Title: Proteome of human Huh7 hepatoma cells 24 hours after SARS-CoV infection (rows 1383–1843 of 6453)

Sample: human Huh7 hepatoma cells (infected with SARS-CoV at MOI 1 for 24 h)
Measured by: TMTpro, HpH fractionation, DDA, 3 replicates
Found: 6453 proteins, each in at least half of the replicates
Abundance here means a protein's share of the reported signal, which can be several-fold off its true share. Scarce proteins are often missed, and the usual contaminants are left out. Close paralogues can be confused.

A-kinase anchor protein 1, mitochondrial (AKAP1): 170 ppm; Guanine nucleotide-binding protein G(s) subunit alpha isoforms XLas (GNAS): 170 ppm; Mitochondrial disaggregase (CLPB): 170 ppm; U4/U6 small nuclear ribonucleoprotein Prp3 (PRPF3): 170 ppm; Ras-related protein Rab-10 (RAB10): 170 ppm; Signal peptidase complex subunit 2 (SPCS2): 170 ppm; Serine beta-lactamase-like protein LACTB, mitochondrial (LACTB): 170 ppm; mRNA cap guanine-N(7) methyltransferase (RNMT): 170 ppm; Large ribosomal subunit protein uL15 (RPL27A): 170 ppm; Hepatoma-derived growth factor-related protein 2 (HDGFL2): 170 ppm; Angiotensinogen (AGT): 170 ppm; Visinin-like protein 1 (VSNL1): 170 ppm; WD repeat-containing protein 82 (WDR82): 170 ppm; Transportin-3 (TNPO3): 170 ppm; U2 snRNP-associated SURP motif-containing protein (U2SURP): 170 ppm; Spermine synthase (SMS): 170 ppm; Sorcin (SRI): 170 ppm.
Ras-related protein Ral-A (RALA): 170 ppm; Chaperone Ric-8A (RIC8A): 170 ppm; ESF1 homolog (ESF1): 170 ppm; U3 small nucleolar ribonucleoprotein protein MPP10 (MPHOSPH10): 170 ppm; Annexin A11 (ANXA11): 170 ppm; Eukaryotic translation initiation factor 3 subunit M (EIF3M): 170 ppm; Synaptosomal-associated protein 23 (SNAP23): 170 ppm; A-kinase anchor protein 9 (AKAP9): 170 ppm; Zinc finger CCCH domain-containing protein 11A (ZC3H11A): 170 ppm; Glyoxalase domain-containing protein 4 (GLOD4): 170 ppm; NADH dehydrogenase [ubiquinone] flavoprotein 1, mitochondrial (NDUFV1): 170 ppm; Tetratricopeptide repeat protein 1 (TTC1): 170 ppm; Phosphopentomutase (PGM2): 170 ppm; Splicing factor 45 (RBM17): 170 ppm; Plexin-B2 (PLXNB2): 170 ppm; Telomerase RNA component interacting RNase (TRIR): 170 ppm; Proline-, glutamic acid- and leucine-rich protein 1 (PELP1): 170 ppm.
DnaJ homolog subfamily C member 1 (DNAJC1): 170 ppm; ATP-dependent RNA helicase DDX24 (DDX24): 170 ppm; Beta-glucuronidase (GUSB): 170 ppm; EH domain-containing protein 1 (EHD1): 170 ppm; Heat shock-related 70 kDa protein 2 (HSPA2): 170 ppm; Serine/arginine-rich splicing factor 2 (SRSF2): 170 ppm; Nuclear transport factor 2 (NUTF2): 170 ppm; Clathrin light chain A (CLTA): 170 ppm; 1-phosphatidylinositol 4,5-bisphosphate phosphodiesterase gamma-1 (PLCG1): 170 ppm; Prospero homeobox protein 1 (PROX1): 170 ppm; Cysteine--tRNA ligase, cytoplasmic (CARS1): 170 ppm; Probable rRNA-processing protein EBP2 (EBNA1BP2): 170 ppm; Sorting and assembly machinery component 50 homolog (SAMM50): 170 ppm; AMP deaminase 2 (AMPD2): 170 ppm; Small ribosomal subunit protein uS9m (MRPS9): 170 ppm; Aminoacylase-1 (ACY1): 170 ppm; Phospholipase A-2-activating protein (PLAA): 170 ppm.
Ectonucleotide pyrophosphatase/phosphodiesterase family member 1 (ENPP1): 170 ppm; Protein O-mannosyl-transferase TMTC3 (TMTC3): 170 ppm; Exportin-T (XPOT): 170 ppm; Cadherin-1 (CDH1): 170 ppm; La-related protein 7 (LARP7): 170 ppm; Nucleoporin NDC1 (NDC1): 170 ppm; Calpain-1 catalytic subunit (CAPN1): 160 ppm; Large ribosomal subunit protein eL22 (RPL22): 160 ppm; Pseudouridylate synthase 7 homolog (PUS7): 160 ppm; Biorientation of chromosomes in cell division protein 1-like 1 (BOD1L1): 160 ppm; Replication factor C subunit 1 (RFC1): 160 ppm; Tyrosine--tRNA ligase, mitochondrial (YARS2): 160 ppm; Lymphokine-activated killer T-cell-originated protein kinase (PBK): 160 ppm; 14-3-3 protein eta (YWHAH): 160 ppm; Nuclear receptor coactivator 5 (NCOA5): 160 ppm; G-patch domain and KOW motifs-containing protein (GPKOW): 160 ppm; Zinc finger RNA-binding protein (ZFR): 160 ppm.
Prefoldin subunit 2 (PFDN2): 160 ppm; Protein unc-45 homolog A (UNC45A): 160 ppm; Golgi integral membrane protein 4 (GOLIM4): 160 ppm; RNA-binding protein 15 (RBM15): 160 ppm; AH receptor-interacting protein (AIP): 160 ppm; Receptor expression-enhancing protein 5 (REEP5): 160 ppm; Fibronectin type-III domain-containing protein 3A (FNDC3A): 160 ppm; Endothelin-converting enzyme 1 (ECE1): 160 ppm; Protein transport protein Sec23B (SEC23B): 160 ppm; Bifunctional 3'-phosphoadenosine 5'-phosphosulfate synthase 1 (PAPSS1): 160 ppm; 5'-nucleotidase (NT5E): 160 ppm; Hydroxymethylglutaryl-CoA lyase, mitochondrial (HMGCL): 160 ppm; Transcription elongation factor A protein 1 (TCEA1): 160 ppm; Unconventional myosin-Id (MYO1D): 160 ppm; General transcription factor 3C polypeptide 4 (GTF3C4): 160 ppm; Translin (TSN): 160 ppm; Zinc finger CCCH domain-containing protein 14 (ZC3H14): 160 ppm.
Calcium/calmodulin-dependent protein kinase type II subunit delta (CAMK2D): 160 ppm; Leucine--tRNA ligase, mitochondrial (LARS2): 160 ppm; 14-3-3 protein gamma (YWHAG): 160 ppm; NADH dehydrogenase [ubiquinone] 1 alpha subcomplex subunit 6 (NDUFA6): 160 ppm; CCA tRNA nucleotidyltransferase 1, mitochondrial (TRNT1): 160 ppm; Acylglycerol kinase, mitochondrial (AGK): 160 ppm; Double-strand-break repair protein rad21 homolog (RAD21): 160 ppm; Palmitoyl-protein thioesterase ABHD10, mitochondrial (ABHD10): 160 ppm; Acid ceramidase (ASAH1): 160 ppm; Translocon-associated protein subunit alpha (SSR1): 160 ppm; Diphosphomevalonate decarboxylase (MVD): 160 ppm; Lysine-specific demethylase 2A (KDM2A): 160 ppm; Serine/threonine-protein phosphatase 6 catalytic subunit (PPP6C): 160 ppm; Xaa-Pro dipeptidase (PEPD): 160 ppm; Ras-related protein Rab-2A (RAB2A): 160 ppm; Protein sel-1 homolog 1 (SEL1L): 160 ppm; Leucine zipper protein 1 (LUZP1): 160 ppm.
Gamma-glutamyl hydrolase (GGH): 160 ppm; Stearoyl-CoA desaturase (SCD): 160 ppm; S-phase kinase-associated protein 1 (SKP1): 160 ppm; Chromosome alignment-maintaining phosphoprotein 1 (CHAMP1): 160 ppm; ATP-dependent translocase ABCB1 (ABCB1): 160 ppm; Phenylalanine--tRNA ligase alpha subunit (FARSA): 160 ppm; Glycerol-3-phosphate phosphatase (PGP): 160 ppm; Fibronectin type III domain-containing protein 3B (FNDC3B): 160 ppm; Tyrosine-protein phosphatase non-receptor type 11 (PTPN11): 160 ppm; EH domain-containing protein 4 (EHD4): 160 ppm; U3 small nucleolar RNA-interacting protein 2 (RRP9): 160 ppm; Liprin-alpha-1 (PPFIA1): 160 ppm; NADH dehydrogenase [ubiquinone] 1 alpha subcomplex assembly factor 2 (NDUFAF2): 160 ppm; Mitochondrial import inner membrane translocase subunit TIM50 (TIMM50): 160 ppm; Junctional adhesion molecule A (F11R): 160 ppm; Nucleolar complex protein 3 homolog (NOC3L): 160 ppm; Cytochrome c1, heme protein, mitochondrial (CYC1): 160 ppm.
Nucleolar protein 14 (NOP14): 160 ppm; Growth factor receptor-bound protein 2 (GRB2): 160 ppm; Crk-like protein (CRKL): 160 ppm; Nucleobindin-2 (NUCB2): 160 ppm; 26S proteasome non-ATPase regulatory subunit 8 (PSMD8): 160 ppm; Peptidyl-prolyl cis-trans isomerase FKBP9 (FKBP9): 160 ppm; Glycine amidinotransferase, mitochondrial (GATM): 160 ppm; Nicastrin (NCSTN): 160 ppm; Alanine aminotransferase 2 (GPT2): 160 ppm; Isochorismatase domain-containing protein 1 (ISOC1): 160 ppm; Actin-related protein 2/3 complex subunit 1A (ARPC1A): 160 ppm; La-related protein 4 (LARP4): 160 ppm; RNA polymerase-associated protein CTR9 homolog (CTR9): 160 ppm; Ubiquitin-protein ligase E3A (UBE3A): 160 ppm; Brefeldin A-inhibited guanine nucleotide-exchange protein 2 (ARFGEF2): 160 ppm; Ferritin light chain (FTL): 160 ppm; Stromal cell-derived factor 2-like protein 1 (SDF2L1): 150 ppm.
WD repeat-containing protein 18 (WDR18): 150 ppm; Isopentenyl-diphosphate Delta-isomerase 1 (IDI1): 150 ppm; Beta-klotho (KLB): 150 ppm; Leucine-rich repeat flightless-interacting protein 1 (LRRFIP1): 150 ppm; Nucleosome assembly protein 1-like 4 (NAP1L4): 150 ppm; Ubiquitin carboxyl-terminal hydrolase 39 (USP39): 150 ppm; Heparan sulfate 2-O-sulfotransferase 1 (HS2ST1): 150 ppm; Torsin-1A-interacting protein 1 (TOR1AIP1): 150 ppm; Set1/Ash2 histone methyltransferase complex subunit ASH2 (ASH2L): 150 ppm; Ribosome biogenesis protein BOP1 (BOP1): 150 ppm; Sterol O-acyltransferase 1 (SOAT1): 150 ppm; GTP-binding protein Rheb (RHEB): 150 ppm; Cytochrome b-c1 complex subunit Rieske, mitochondrial (UQCRFS1): 150 ppm; F-actin-capping protein subunit alpha-1 (CAPZA1): 150 ppm; V-type proton ATPase subunit C 1 (ATP6V1C1): 150 ppm; Nucleoporin NUP188 (NUP188): 150 ppm; Ras-related protein Rab-43 (RAB43): 150 ppm.
Bifunctional 3'-phosphoadenosine 5'-phosphosulfate synthase 2 (PAPSS2): 150 ppm; N-acetylglucosamine-6-sulfatase (GNS): 150 ppm; Heme-binding protein 1 (HEBP1): 150 ppm; Casein kinase II subunit beta (CSNK2B): 150 ppm; N-acetylneuraminate-9-phosphate synthase (NANS): 150 ppm; NADH dehydrogenase [ubiquinone] 1 alpha subcomplex subunit 10, mitochondrial (NDUFA10): 150 ppm; DNA-directed RNA polymerase I subunit RPA49 (POLR1E): 150 ppm; Transformer-2 protein homolog alpha (TRA2A): 150 ppm; UBX domain-containing protein 4 (UBXN4): 150 ppm; Negative elongation factor A (NELFA): 150 ppm; WW domain-binding protein 11 (WBP11): 150 ppm; Dystonin (DST): 150 ppm; RNA-binding protein PNO1 (PNO1): 150 ppm; Probable serine carboxypeptidase CPVL (CPVL): 150 ppm; Nucleolar complex protein 4 homolog (NOC4L): 150 ppm; Carnitine O-acetyltransferase (CRAT): 150 ppm; 1-acyl-sn-glycerol-3-phosphate acyltransferase beta (AGPAT2): 150 ppm.
Pre-mRNA-splicing factor ATP-dependent RNA helicase DHX16 (DHX16): 150 ppm; Methylcrotonoyl-CoA carboxylase subunit alpha, mitochondrial (MCCC1): 150 ppm; Protein Niban 2 (NIBAN2): 150 ppm; Ubiquitin carboxyl-terminal hydrolase 9X (USP9X): 150 ppm; GDH/6PGL endoplasmic bifunctional protein (H6PD): 150 ppm; Nucleobindin-1 (NUCB1): 150 ppm; Conserved oligomeric Golgi complex subunit 4 (COG4): 150 ppm; Nucleolar protein 6 (NOL6): 150 ppm; ADP-sugar pyrophosphatase (NUDT5): 150 ppm; Kinesin light chain 2 (KLC2): 150 ppm; SWI/SNF-related matrix-associated actin-dependent regulator of chromatin subfamily E member 1 (SMARCE1): 150 ppm; Protein transport protein Sec24D (SEC24D): 150 ppm; ATP-binding cassette sub-family F member 3 (ABCF3): 150 ppm; Nectin-2 (NECTIN2): 150 ppm; Transcription factor BTF3 (BTF3): 150 ppm; Transformation/transcription domain-associated protein (TRRAP): 150 ppm; ELMO domain-containing protein 2 (ELMOD2): 150 ppm.
Tubulin-folding cofactor B (TBCB): 150 ppm; Zinc fingers and homeoboxes protein 2 (ZHX2): 150 ppm; Pre-mRNA 3'-end-processing factor FIP1 (FIP1L1): 150 ppm; Activating signal cointegrator 1 complex subunit 3 (ASCC3): 150 ppm; E3 ubiquitin-protein ligase TRIM71 (TRIM71): 150 ppm; Histone deacetylase 1 (HDAC1): 150 ppm; Saccharopine dehydrogenase-like oxidoreductase (SCCPDH): 150 ppm; THO complex subunit 5 (THOC5): 150 ppm; STE20-like serine/threonine-protein kinase (SLK): 150 ppm; Voltage-gated monoatomic cation channel TMEM109 (TMEM109): 150 ppm; E3 ubiquitin-protein ligase UBR5 (UBR5): 150 ppm; Large ribosomal subunit protein bL12m (MRPL12): 150 ppm; Replication factor C subunit 5 (RFC5): 150 ppm; Golgi-associated PDZ and coiled-coil motif-containing protein (GOPC): 150 ppm; A-kinase anchor protein 13 (AKAP13): 150 ppm; Heat shock 70 kDa protein 4L (HSPA4L): 150 ppm; Kinesin-like protein KIF2A (KIF2A): 150 ppm.
Fanconi anemia group D2 protein (FANCD2): 150 ppm; NIF3-like protein 1 (NIF3L1): 150 ppm; NADH dehydrogenase [ubiquinone] iron-sulfur protein 2, mitochondrial (NDUFS2): 150 ppm; Ubiquitin domain-containing protein UBFD1 (UBFD1): 150 ppm; Deoxynucleotidyltransferase terminal-interacting protein 2 (DNTTIP2): 150 ppm; Mitochondrial carrier homolog 2 (MTCH2): 150 ppm; Acyl-protein thioesterase 2 (LYPLA2): 150 ppm; Prostaglandin reductase 1 (PTGR1): 150 ppm; Plakophilin-2 (PKP2): 150 ppm; NAD(P)H-hydrate epimerase (NAXE): 140 ppm; DnaJ homolog subfamily C member 9 (DNAJC9): 140 ppm; L-xylulose reductase (DCXR): 140 ppm; Guanine nucleotide-binding protein-like 3 (GNL3): 140 ppm; Testis-expressed protein 10 (TEX10): 140 ppm; BolA-like protein 2 (BOLA2): 140 ppm; WD repeat-containing protein 3 (WDR3): 140 ppm; Protein disulfide-isomerase TMX3 (TMX3): 140 ppm.
General transcription factor IIF subunit 2 (GTF2F2): 140 ppm; Vacuolar protein sorting-associated protein 29 (VPS29): 140 ppm; Platelet-activating factor acetylhydrolase IB subunit alpha1 (PAFAH1B3): 140 ppm; E3 ubiquitin-protein ligase TRIP12 (TRIP12): 140 ppm; Metaxin-2 (MTX2): 140 ppm; Cleavage and polyadenylation specificity factor subunit 7 (CPSF7): 140 ppm; Aladin (AAAS): 140 ppm; m-AAA protease-interacting protein 1, mitochondrial (MAIP1): 140 ppm; Methionine adenosyltransferase 2 subunit beta (MAT2B): 140 ppm; Vesicle-associated membrane protein 8 (VAMP8): 140 ppm; ATP synthase F(0) complex subunit e, mitochondrial (ATP5ME): 140 ppm; Asialoglycoprotein receptor 1 (ASGR1): 140 ppm; NBAS subunit of NRZ tethering complex (NBAS): 140 ppm; Cadherin-2 (CDH2): 140 ppm; Mevalonate kinase (MVK): 140 ppm; Bromodomain adjacent to zinc finger domain protein 2A (BAZ2A): 140 ppm; N-alpha-acetyltransferase 50 (NAA50): 140 ppm.
Nicotinate-nucleotide pyrophosphorylase [carboxylating] (QPRT): 140 ppm; Secernin-1 (SCRN1): 140 ppm; 6-phosphogluconolactonase (PGLS): 140 ppm; Large ribosomal subunit protein uL24m (MRPL24): 140 ppm; Transmembrane protein 33 (TMEM33): 140 ppm; Leucine-rich repeat-containing protein 40 (LRRC40): 140 ppm; Protein NDRG1 (NDRG1): 140 ppm; THO complex subunit 3 (THOC3): 140 ppm; Lysosome-associated membrane glycoprotein 1 (LAMP1): 140 ppm; Endoribonuclease LACTB2 (LACTB2): 140 ppm; Dihydroorotate dehydrogenase (quinone), mitochondrial (DHODH): 140 ppm; Collagen alpha-1(XVIII) chain (COL18A1): 140 ppm; Ribonuclease inhibitor (RNH1): 140 ppm; Xaa-Pro aminopeptidase 1 (XPNPEP1): 140 ppm; Reticulocalbin-1 (RCN1): 140 ppm; Secretory carrier-associated membrane protein 3 (SCAMP3): 140 ppm; RNA transcription, translation and transport factor protein (RTRAF): 140 ppm.
Protein S100-A13 (S100A13): 140 ppm; Transmembrane 9 superfamily member 2 (TM9SF2): 140 ppm; LINE-1 retrotransposable element ORF1 protein (L1RE1): 140 ppm; Transmembrane emp24 domain-containing protein 9 (TMED9): 140 ppm; Non-histone chromosomal protein HMG-14 (HMGN1): 140 ppm; Amidophosphoribosyltransferase (PPAT): 140 ppm; PH-interacting protein (PHIP): 140 ppm; FAS-associated factor 2 (FAF2): 140 ppm; Iron-responsive element-binding protein 2 (IREB2): 140 ppm; Neutral cholesterol ester hydrolase 1 (NCEH1): 140 ppm; Huntingtin-interacting protein 1-related protein (HIP1R): 140 ppm; Polypyrimidine tract-binding protein 2 (PTBP2): 140 ppm; Mitochondrial potassium channel (CCDC51): 140 ppm; Huntingtin (HTT): 140 ppm; Mitochondrial import inner membrane translocase subunit TIM14 (DNAJC19): 140 ppm; Probable ATP-dependent RNA helicase DDX41 (DDX41): 140 ppm; Small ribosomal subunit protein mS27 (MRPS27): 140 ppm.
Ethanolamine-phosphate cytidylyltransferase (PCYT2): 140 ppm; Golgin subfamily A member 5 (GOLGA5): 140 ppm; Acyl-CoA dehydrogenase family member 11 (ACAD11): 140 ppm; Stromal interaction molecule 1 (STIM1): 140 ppm; Alpha-1,3-mannosyl-glycoprotein 2-beta-N-acetylglucosaminyltransferase (MGAT1): 140 ppm; Small ribosomal subunit protein mS23 (MRPS23): 140 ppm; Dihydroxyacetone phosphate acyltransferase (GNPAT): 140 ppm; Sepiapterin reductase (SPR): 140 ppm; Putative phospholipase B-like 2 (PLBD2): 140 ppm; Arfaptin-1 (ARFIP1): 140 ppm; Serine hydrolase BPHL (BPHL): 140 ppm; Pre-mRNA-splicing factor RBM22 (RBM22): 140 ppm; Cohesin subunit SA-2 (STAG2): 140 ppm; 2-hydroxyacyl-CoA lyase 1 (HACL1): 140 ppm; Aminoacyl tRNA synthase complex-interacting multifunctional protein 2 (AIMP2): 140 ppm; C-Jun-amino-terminal kinase-interacting protein 4 (SPAG9): 140 ppm; Bystin (BYSL): 140 ppm.
Calcium-binding protein 39 (CAB39): 140 ppm; Pseudouridylate synthase 1 homolog (PUS1): 140 ppm; (E3-independent) E2 ubiquitin-conjugating enzyme (UBE2O): 140 ppm; NADH dehydrogenase [ubiquinone] iron-sulfur protein 3, mitochondrial (NDUFS3): 140 ppm; Inner nuclear membrane protein Man1 (LEMD3): 140 ppm; Eukaryotic translation initiation factor 4 gamma 3 (EIF4G3): 140 ppm; Biliverdin reductase A (BLVRA): 140 ppm; N-alpha-acetyltransferase 25, NatB auxiliary subunit (NAA25): 140 ppm; Constitutive coactivator of PPAR-gamma-like protein 1 (FAM120A): 140 ppm; GRIP1-associated protein 1 (GRIPAP1): 140 ppm; Ras-related protein Rab-13 (RAB13): 130 ppm; Fermitin family homolog 2 (FERMT2): 130 ppm; Splicing factor 1 (SF1): 130 ppm; Pericentriolar material 1 protein (PCM1): 130 ppm; Histone deacetylase 2 (HDAC2): 130 ppm; Protein S100-A11 (S100A11): 130 ppm; Replication factor C subunit 2 (RFC2): 130 ppm.
Microtubule-associated tumor suppressor 1 (MTUS1): 130 ppm; pre-mRNA 3' end processing protein WDR33 (WDR33): 130 ppm; Cytokine-like nuclear factor N-PAC (GLYR1): 130 ppm; Polyadenylate-binding protein 2 (PABPN1): 130 ppm; DNA-directed RNA polymerase, mitochondrial (POLRMT): 130 ppm; Small nuclear ribonucleoprotein-associated proteins B and B' (SNRPB): 130 ppm; Partner of Y14 and mago (PYM1): 130 ppm; Metaxin-1 (MTX1): 130 ppm; ATP synthase F(0) complex subunit g, mitochondrial (ATP5MG): 130 ppm; Glutamate--cysteine ligase regulatory subunit (GCLM): 130 ppm; FAD synthase (FLAD1): 130 ppm; Conserved oligomeric Golgi complex subunit 3 (COG3): 130 ppm; Protein canopy homolog 3 (CNPY3): 130 ppm; Mitotic spindle assembly checkpoint protein MAD2A (MAD2L1): 130 ppm; Palmitoyltransferase ZDHHC5 (ZDHHC5): 130 ppm; Poly(A) polymerase alpha (PAPOLA): 130 ppm; Phosphatidylinositol 4-kinase type 2-alpha (PI4K2A): 130 ppm.
Ribosome production factor 2 homolog (RPF2): 130 ppm; NADH dehydrogenase [ubiquinone] 1 alpha subcomplex assembly factor 4 (NDUFAF4): 130 ppm; Histone-binding protein RBBP4 (RBBP4): 130 ppm; MMS19 nucleotide excision repair protein homolog (MMS19): 130 ppm; tRNA (guanine(6)-N(2))-methyltransferase THUMP3 (THUMPD3): 130 ppm; ATPase MORC2 (MORC2): 130 ppm; Double-strand break repair protein MRE11 (MRE11): 130 ppm; Drebrin-like protein (DBNL): 130 ppm; Amyloid beta precursor like protein 2 (APLP2): 130 ppm; Ankycorbin (RAI14): 130 ppm; SCY1-like protein 2 (SCYL2): 130 ppm; Elongin-C (ELOC): 130 ppm; SH3 domain-containing kinase-binding protein 1 (SH3KBP1): 130 ppm; Propionyl-CoA carboxylase alpha chain, mitochondrial (PCCA): 130 ppm; Selenocysteine-specific elongation factor (EEFSEC): 130 ppm; Alpha-actinin-2 (ACTN2): 130 ppm; Small ribosomal subunit protein mS35 (MRPS35): 130 ppm.
ADP-ribosylation factor GTPase-activating protein 1 (ARFGAP1): 130 ppm; 14 kDa phosphohistidine phosphatase (PHPT1): 130 ppm; Aldo-keto reductase family 1 member C1 (AKR1C1): 130 ppm; Thioredoxin-like protein 1 (TXNL1): 130 ppm; Coatomer subunit zeta-1 (COPZ1): 130 ppm; Kinesin-like protein KIF11 (KIF11): 130 ppm; Tubulin-like protein alpha-4B (TUBA4B): 130 ppm; Large ribosomal subunit protein mL45 (MRPL45): 130 ppm; ADP-ribosylation factor-like protein 1 (ARL1): 130 ppm; Serine--tRNA ligase, mitochondrial (SARS2): 130 ppm; Methyl-CpG-binding domain protein 3 (MBD3): 130 ppm; Dual specificity mitogen-activated protein kinase kinase 1 (MAP2K1): 130 ppm; Protein FAM162A (FAM162A): 130 ppm; Serine/threonine-protein phosphatase 6 regulatory subunit 2 (PPP6R2): 130 ppm; General transcription factor 3C polypeptide 5 (GTF3C5): 130 ppm; Protein CMSS1 (CMSS1): 130 ppm; Vacuolar protein sorting-associated protein 45 (VPS45): 130 ppm.
Coronin-2A (CORO2A): 130 ppm; Synaptosomal-associated protein 29 (SNAP29): 130 ppm; Probable ATP-dependent RNA helicase DDX52 (DDX52): 130 ppm; Small ribosomal subunit protein eS28 (RPS28): 130 ppm; Pre-mRNA-splicing factor ATP-dependent RNA helicase PRP16 (DHX38): 130 ppm; Kinesin-like protein KIF23 (KIF23): 130 ppm; Omega-amidase NIT2 (NIT2): 130 ppm; Dynactin subunit 3 (DCTN3): 130 ppm; GPI-anchor transamidase component PIGS (PIGS): 130 ppm; Cathepsin Z (CTSZ): 130 ppm; RNA polymerase-associated protein RTF1 homolog (RTF1): 130 ppm; Annexin A7 (ANXA7): 130 ppm; Threonine--tRNA ligase, mitochondrial (TARS2): 130 ppm; Acyl-coenzyme A thioesterase 13 (ACOT13): 130 ppm; Ragulator complex protein LAMTOR1 (LAMTOR1): 130 ppm; Spermidine synthase (SRM): 130 ppm; Holocytochrome c-type synthase (HCCS): 130 ppm.
Macrophage-capping protein (CAPG): 130 ppm; Rho GTPase-activating protein 1 (ARHGAP1): 130 ppm; Ubiquitin recognition factor in ER-associated degradation protein 1 (UFD1): 130 ppm; Ribonucleoside-diphosphate reductase subunit M2 (RRM2): 130 ppm; U3 small nucleolar RNA-associated protein 15 homolog (UTP15): 130 ppm; Tumor susceptibility gene 101 protein (TSG101): 130 ppm; Protein transport protein Sec61 subunit beta (SEC61B): 130 ppm; Ubiquitin carboxyl-terminal hydrolase 15 (USP15): 130 ppm; Desmoglein-2 (DSG2): 130 ppm; CLIP-associating protein 1 (CLASP1): 130 ppm; Mitochondrial genome maintenance exonuclease 1 (MGME1): 130 ppm; Protein SDA1 homolog (SDAD1): 130 ppm; UDP-glucose 4-epimerase (GALE): 130 ppm; Serpin B9 (SERPINB9): 130 ppm; PHD finger-like domain-containing protein 5A (PHF5A): 130 ppm; Transcriptional regulator ATRX (ATRX): 130 ppm; Tubulin beta-4B chain (TUBB4B): 130 ppm.
Transcription intermediary factor 1-alpha (TRIM24): 130 ppm; Zinc finger MYM-type protein 3 (ZMYM3): 130 ppm; Syntaxin-5 (STX5): 120 ppm; Signal recognition particle 9 kDa protein (SRP9): 120 ppm; Serine/threonine-protein kinase N2 (PKN2): 120 ppm; CUGBP Elav-like family member 1 (CELF1): 120 ppm; Pre-rRNA-processing protein TSR1 homolog (TSR1): 120 ppm; Lysosomal protective protein (CTSA): 120 ppm; Phosphatidylinositol 4-phosphate 3-kinase C2 domain-containing subunit alpha (PIK3C2A): 120 ppm; Serine/arginine-rich splicing factor 4 (SRSF4): 120 ppm; Small ribosomal subunit protein uS7m (MRPS7): 120 ppm; Starch-binding domain-containing protein 1 (STBD1): 120 ppm; Peptidyl-prolyl cis-trans isomerase-like 1 (PPIL1): 120 ppm; Beta-enolase (ENO3): 120 ppm; Dolichyl-diphosphooligosaccharide--protein glycosyltransferase subunit MAGT1 (MAGT1): 120 ppm; Actin-related protein 2/3 complex subunit 5 (ARPC5): 120 ppm; Ribonucleases P/MRP protein subunit POP1 (POP1): 120 ppm.
Surfeit locus protein 4 (SURF4): 120 ppm; Ribonucleoprotein PTB-binding 1 (RAVER1): 120 ppm; Casein kinase I isoform alpha (CSNK1A1): 120 ppm; Sickle tail protein homolog (KIAA1217): 120 ppm; Gem-associated protein 4 (GEMIN4): 120 ppm; Histone H1.10 (H1-10): 120 ppm; Oxysterol-binding protein-related protein 8 (OSBPL8): 120 ppm; Pleckstrin homology domain-containing family A member 5 (PLEKHA5): 120 ppm; V-type proton ATPase subunit E 1 (ATP6V1E1): 120 ppm; Bifunctional epoxide hydrolase 2 (EPHX2): 120 ppm; Conserved oligomeric Golgi complex subunit 5 (COG5): 120 ppm; U6 snRNA-associated Sm-like protein LSm6 (LSM6): 120 ppm; Guanine nucleotide-binding protein subunit alpha-13 (GNA13): 120 ppm; Iron-sulfur cluster assembly enzyme ISCU (ISCU): 120 ppm; Pumilio homolog 3 (PUM3): 120 ppm; Peptidyl-prolyl cis-trans isomerase H (PPIH): 120 ppm; Regulation of nuclear pre-mRNA domain-containing protein 2 (RPRD2): 120 ppm.
Ubiquitin conjugation factor E4 B (UBE4B): 120 ppm; Small nuclear ribonucleoprotein Sm D3 (SNRPD3): 120 ppm; Probable ATP-dependent RNA helicase DDX56 (DDX56): 120 ppm; RNA-binding protein 27 (RBM27): 120 ppm; Protein phosphatase 1 regulatory subunit 7 (PPP1R7): 120 ppm; Large ribosomal subunit protein eL42 (RPL36A): 120 ppm; NHP2-like protein 1 (SNU13): 120 ppm; WD repeat-containing protein 43 (WDR43): 120 ppm; WD40 repeat-containing protein SMU1 (SMU1): 120 ppm; Transformer-2 protein homolog beta (TRA2B): 120 ppm; ER membrane protein complex subunit 2 (EMC2): 120 ppm; Bcl-2-like protein 13 (BCL2L13): 120 ppm; Mitofusin-2 (MFN2): 120 ppm; Anaphase-promoting complex subunit 7 (ANAPC7): 120 ppm; OCIA domain-containing protein 1 (OCIAD1): 120 ppm; Phytanoyl-CoA dioxygenase, peroxisomal (PHYH): 120 ppm; NEDD8-conjugating enzyme Ubc12 (UBE2M): 120 ppm.
High mobility group protein B3 (HMGB3): 120 ppm; Chromobox protein homolog 8 (CBX8): 120 ppm; Interferon regulatory factor 2-binding protein 2 (IRF2BP2): 120 ppm; Dual specificity protein phosphatase 9 (DUSP9): 120 ppm; Enoyl-CoA delta isomerase 2 (ECI2): 120 ppm; Epidermal growth factor receptor substrate 15-like 1 (EPS15L1): 120 ppm; Cytochrome P450 20A1 (CYP20A1): 120 ppm; Translocating chain-associated membrane protein 1 (TRAM1): 120 ppm; Cytochrome b5 (CYB5A): 120 ppm; Methanethiol oxidase (SELENBP1): 120 ppm; Prostaglandin F2 receptor negative regulator (PTGFRN): 120 ppm; Choline kinase alpha (CHKA): 120 ppm; Sphingomyelin phosphodiesterase 4 (SMPD4): 120 ppm; Protein FAM50A (FAM50A): 120 ppm; Small ribosomal subunit protein uS2m (MRPS2): 120 ppm; Rab-like protein 3 (RABL3): 120 ppm; Fumarylacetoacetase (FAH): 120 ppm.
Methionine aminopeptidase 2 (METAP2): 120 ppm; COP9 signalosome complex subunit 6 (COPS6): 120 ppm.